**Staphylococcus aureus SAOUHSC_00581 FAD-containing oxidoreductase**

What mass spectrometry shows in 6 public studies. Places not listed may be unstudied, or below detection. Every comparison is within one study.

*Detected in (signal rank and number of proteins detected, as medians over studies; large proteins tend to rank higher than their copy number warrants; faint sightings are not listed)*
cultured cells — #1000 of 1600 (5 studies, 780 to 1100)

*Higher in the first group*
3.13 µM I16 vs DMSO, stationary phase, in Staphylococcus aureus NCTC 8325 cultures in stationary growth phase: 1.8× (n=3)

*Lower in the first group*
monensin-resistant mutant 2 vs susceptible parent strain, in Staphylococcus aureus USA300 JE2 strains grown in Mueller-Hinton broth: 1.4× (n=2)
monensin-resistant mutant 3 vs susceptible parent strain, in Staphylococcus aureus USA300 JE2 strains grown in Mueller-Hinton broth: 1.8× (n=2)
monensin-resistant mutant 4 vs susceptible parent strain, in Staphylococcus aureus USA300 JE2 strains grown in Mueller-Hinton broth: 2.2× (n=2)